== Protein changes from leptotene to zygotene in mouse spermatocytes (1 to 374 of 2618) ==

In zygotene spermatocytes, homologous chromosomes pair and the synaptonemal complex begins to assemble. The preceding leptotene stage follows premeiotic DNA replication. Both populations were isolated from mouse testis and compared by label-free mass spectrometry.

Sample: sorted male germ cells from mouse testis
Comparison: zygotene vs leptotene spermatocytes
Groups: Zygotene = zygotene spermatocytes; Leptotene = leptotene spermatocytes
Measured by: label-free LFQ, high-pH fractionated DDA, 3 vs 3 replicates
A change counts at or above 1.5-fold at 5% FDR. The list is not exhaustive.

Of 7068 proteins tested, 1412 were higher and 1206 lower in “Zygotene” than in “Leptotene”.

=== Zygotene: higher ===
Glb1l3: 320x; Ccnb3: 180x; Meiob: 130x; Tsks: 35x; Mybl1: 32x; Akap3: 29x; Spata22: 26x; Sox30: 25x; Lrriq1: 24x; Tcp11l2: 18x; Togaram1: 17x; Irgc: 16x; Art3: 16x; Elapor1: 15x; Pcca: 15x; Slc25a42: 14x; Nup210l: 13x; Tesmin: 13x; Ubxn8: 13x; Uncharacterized protein C3orf62 homolog (Q9D9C7): 13x; Chpf: 12x.
Nptx2: 12x; Abcb10: 11x; Saysd1: 11x; Six6os1: 10x; St7: 10x; Spaca9: 10x; Taok3: 9.9x; Abca5: 9.8x; Odad4: 9.7x; Fkbp11: 9.7x; Talpid3: 9.6x; Snx13: 9.5x; Dnah17: 9.4x; Sec11c: 9.4x; Kctd19: 9x; Sycp2: 8.9x; Acsl6: 8.9x; Itfg1: 8.8x; Ccdc15: 8.7x; Nab1: 8.5x; Immp1l: 8.3x.
Podxl2: 8.2x; Lrif1: 8x; Topaz1: 8x; Cers3: 8x; Ppic: 7.8x; Sh3d21: 7.8x; Pcyox1l: 7.8x; Cst3: 7.7x; Eras: 7.7x; Terb1: 7.4x; Kras: 7.3x; Tex101: 7.2x; Helq: 7.2x; Tsga10: 7.1x; Terb2: 7.1x; Aplp2: 7.1x; Arid2: 7x; Agrn: 6.8x; Dnajb13: 6.8x; Hfm1: 6.6x; Primpol: 6.6x.
Frzb: 6.6x; Sdk1: 6.6x; Letm2: 6.5x; Nphp1: 6.5x; Med14: 6.5x; Spata20: 6.3x; H1-9: 6.3x; Naa20: 6.2x; Sycp3: 6.1x; Ccdc171: 5.9x; Rab11fip5: 5.8x; Tmem168: 5.8x; Cct6b: 5.7x; Atp9a: 5.7x; Dzip3: 5.6x; Znf800: 5.6x; Gna12: 5.6x; Scap: 5.6x; Ero1b: 5.5x; Ropn1: 5.5x; Fbxo47: 5.5x.
Spint1: 5.4x; Serinc3: 5.3x; Dnaja4: 5.3x; Fmr1nb: 5.3x; Atp11a: 5.3x; Brme1: 5.3x; Mars2: 5.2x; Zkscan3: 5.2x; Syce3: 5.2x.

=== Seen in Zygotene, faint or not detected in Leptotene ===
Fbxw7: 3/3 replicates; Marchf6: 3/3 replicates; Thoc7: 3/3 replicates; Lztr1: 3/3 replicates; Serpina5: 3/3 replicates; Mettl9: 3/3 replicates; Fastkd1: 3/3 replicates; Glipr2: 3/3 replicates; Gtpbp2: 3/3 replicates.
Mdk: 3/3 replicates; Pde4dip: 3/3 replicates; Rnf212: 3/3 replicates; Ubxn2b: 3/3 replicates; Zcchc10: 3/3 replicates; Rfx4: 3/3 replicates; Txndc11: 3/3 replicates; Angel1: 3/3 replicates; Cdipt: 3/3 replicates.
Majin: 3/3 replicates; Arl14epl: 3/3 replicates; Cdkl3: 3/3 replicates; Hmx1: 3/3 replicates; Pla2g4a: 3/3 replicates; Atg13: 3/3 replicates; Top6bl: 3/3 replicates; Ebag9: 3/3 replicates; Slc39a11: 3/3 replicates.
Ccdc50: 3/3 replicates; Sfrp1: 3/3 replicates; Gba2: 3/3 replicates; Iqub: 3/3 replicates; Apcs: 3/3 replicates; Pmel: 3/3 replicates; Cant1: 3/3 replicates; Cdc14b: 3/3 replicates; Wdr53: 3/3 replicates.
Tbc1d12: 3/3 replicates; Brcc3dc: 3/3 replicates; Pla2g7: 3/3 replicates; Cyp46a1: 3/3 replicates; Sppl2b: 3/3 replicates; Mterf1a/Mterf1b: 3/3 replicates; Col20a1: 3/3 replicates; Atf6: 3/3 replicates; Rnf130: 3/3 replicates.
Farp1: 3/3 replicates; Rbks: 3/3 replicates; Drc7: 3/3 replicates; Palb2: 3/3 replicates; Dcdc2: 3/3 replicates; Fbxo15: 3/3 replicates; Garin3: 3/3 replicates; Klhl10: 3/3 replicates; Allc: 3/3 replicates.
Galm: 3/3 replicates; Abhd17c: 3/3 replicates; Mcur1: 3/3 replicates; Rnf187: 3/3 replicates; Noct: 3/3 replicates; Mettl15: 3/3 replicates; Rnf166: 3/3 replicates; Ppip5k1: 3/3 replicates; Ap1m2: 3/3 replicates.
Dhrs7: 3/3 replicates; Znf821: 3/3 replicates; Katnal2: 3/3 replicates; Btd: 3/3 replicates; Adam18: 3/3 replicates; Spink2: 3/3 replicates; Mkrn1: 3/3 replicates; Nek2: 3/3 replicates; Sun3: 3/3 replicates.
Mtfmt: 3/3 replicates; Phf7: 3/3 replicates; Mlkl: 3/3 replicates; Banf2: 3/3 replicates; Prm3: 3/3 replicates; Cep104: 3/3 replicates; Ccdc54: 3/3 replicates; Ppm1d: 3/3 replicates; Pnkd: 3/3 replicates.
Fam216a: 3/3 replicates; Col5a1: 3/3 replicates; Cyb5d2: 3/3 replicates; Pcnx4: 3/3 replicates; Slc1a5: 3/3 replicates; B3galt4: 3/3 replicates; Ss18l2: 3/3 replicates; Cfap251: 3/3 replicates; Ice1: 3/3 replicates.
B9d1: 3/3 replicates; Harbi1: 3/3 replicates; Adam3: 3/3 replicates; Trio: 3/3 replicates.

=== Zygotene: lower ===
Wdr76: 570x; Pcdh15: 280x; Esco2: 170x; Orc1: 140x; Ccdc65: 50x; Msi1: 46x; Pmm1: 46x; Orc3: 41x; Uck2: 25x; Hjurp: 24x; Adam5: 23x; Stra8: 21x; Kit: 21x; Ebf3: 20x.
Aagab: 18x; Orc5: 17x; Clic6: 16x; Adgb: 16x; Dck: 15x; Rex1bd: 15x; Eif5a2: 14x; Orc2: 14x; Ube2b: 14x; Pfkfb4: 13x; Kmt2a: 13x; Fpgs: 13x; Exo1: 13x; Suv39h1: 13x.
Cited1: 12x; Zfp36l2: 12x; Etv6: 12x; Ccdc88c: 11x; Llgl1: 11x; Clspn: 11x; Dcaf5: 11x; Nthl1: 10x; Bzw2: 10x; Cul7: 9.8x; Uncharacterized protein CXorf38 homolog (Q8C5K5): 9.6x; Prrc2b: 9.5x; Dmrt1: 9.2x; Chd8: 9.1x.
Trip6: 9.1x; Hdac5: 8.9x; Tcf3: 8.8x; Tbc1d2: 8.8x; Akap4: 8.7x; Cox6a1: 8.7x; Ldb1: 8.6x; Stn1: 8.5x; Ankrd52: 8.3x; Naalad2: 8.3x; Rfk: 8.2x; Kif7: 8.1x; Irf2bp2: 8.1x; Actrt2: 7.8x.
Stard4: 7.8x; Rad54l: 7.6x; Stag2: 7.5x; Arhgef18: 7.4x; Cbx8: 7.4x; Sipa1l1: 7.4x; Tle5: 7.1x; Dnmt3b: 7x; Ctsc: 7x; Dmrtb1: 7x; Smyd2: 6.8x; Prkci: 6.6x; Tp53bp1: 6.5x; Sfmbt2: 6.5x.
Cobll1: 6.5x; Usp1: 6.5x; Glul: 6.3x; Mad2l1bp: 6.3x; Dnd1: 6.2x; Usp37: 6.1x; Foxk1: 6.1x; Pdlim7: 5.9x; Dbil5: 5.7x; Aurkb: 5.6x; Snapc4: 5.5x; Rrp36: 5.5x; Sik3: 5.4x; Rbm3: 5.3x.
Rhpn2: 5.3x; Rbbp7: 5.2x; Cbfb: 5.2x; Lgals3: 5.2x; Eif1ad: 5.2x; Ccdc62: 5.2x; Kcnab2: 5.1x; Phldb1: 5.1x; Map4k3: 5.1x.

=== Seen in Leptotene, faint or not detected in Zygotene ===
Supt20h: 3/3 replicates; Arx: 3/3 replicates; Rcor3: 3/3 replicates; Rnf126: 3/3 replicates; Lonrf3: 3/3 replicates; Ctnna2: 3/3 replicates; L3hypdh: 3/3 replicates; Fdx1: 3/3 replicates; P4ha2: 3/3 replicates; Cfap221: 3/3 replicates; Ptpn20: 3/3 replicates; Rasal1: 3/3 replicates; Mcm9: 3/3 replicates; Znf185: 3/3 replicates; Mcm10: 3/3 replicates; Vti1a: 3/3 replicates; Snx17: 3/3 replicates; Vhl: 3/3 replicates; Tspan14: 3/3 replicates; Rnf8: 3/3 replicates; Nlrp4a: 3/3 replicates; Cdca5: 3/3 replicates; Rab3il1: 3/3 replicates; Abca1: 3/3 replicates; Tyk2: 3/3 replicates; Abcc12: 3/3 replicates; Cdc42ep4: 3/3 replicates; Mknk2: 3/3 replicates; Bcl9l: 3/3 replicates; Dvl3: 3/3 replicates.
Esco1: 3/3 replicates; Ptn: 3/3 replicates; Septin1: 3/3 replicates; Mtss1: 3/3 replicates; Piwil4: 3/3 replicates; Hck: 3/3 replicates; Morc4: 3/3 replicates; Phc3: 3/3 replicates; Gsdmd: 3/3 replicates; Aldh3a1: 3/3 replicates; Usp22: 3/3 replicates; Acox3: 3/3 replicates; Hinfp: 3/3 replicates; Cbx7: 3/3 replicates; Rmnd5b: 3/3 replicates; Ids: 3/3 replicates; Ankrd10: 3/3 replicates; Apbb1: 3/3 replicates; Csnk1e: 3/3 replicates; Kiaa1549: 3/3 replicates; Mup2/Mup1/Mup6/…: 3/3 replicates; S100a11: 3/3 replicates; Jam2: 3/3 replicates; Kif21a: 3/3 replicates; Cd3e: 3/3 replicates; Gpr180: 3/3 replicates; Cpne5: 3/3 replicates; Rai1: 3/3 replicates; Kdm5c: 3/3 replicates; Eef1akmt4: 3/3 replicates.
Hmg20b: 3/3 replicates; Wipf1: 3/3 replicates; Dalrd3: 3/3 replicates; Rgl2: 3/3 replicates; Dok1: 3/3 replicates; Gpx3/Gpx5: 3/3 replicates; Ifrd1: 3/3 replicates; Rxra: 3/3 replicates; Fcho1: 3/3 replicates; Fbxo2: 3/3 replicates; Galnt6: 3/3 replicates; Hmgn1: 3/3 replicates; Borcs8: 3/3 replicates; Etv3: 3/3 replicates; Dusp23: 3/3 replicates; Prr5: 3/3 replicates; Net1: 3/3 replicates; Cda: 3/3 replicates; Tsr3: 3/3 replicates; Haghl: 3/3 replicates; Tbc1d2b: 3/3 replicates; Lzts3: 3/3 replicates; C2cd2l: 3/3 replicates; Eid2: 3/3 replicates; Txnip: 3/3 replicates; Fan1: 3/3 replicates; Ttll13: 3/3 replicates; Pex39: 3/3 replicates; Eurl: 3/3 replicates; Arhgef10l: 3/3 replicates.
Obsl1: 3/3 replicates; Jade2: 3/3 replicates; Eqtn: 3/3 replicates; Zbtb43: 3/3 replicates.

Several proteins are higher at leptotene than at zygotene. They include the retinoic-acid-induced meiotic entry factor STRA8, the KIT receptor and DNA-replication proteins (ORC subunits, ESCO2, EXO1), reflecting the recent exit from premeiotic S phase. Recombination and meiotic regulators such as MEIOB, SPATA22, cyclin B3, MYBL1 and SOX30 rise at zygotene. A few spermatid proteins (AKAP3, TSKS, SPACA9) also rise, which may reflect a small number of later-stage cells in the zygotene preparation.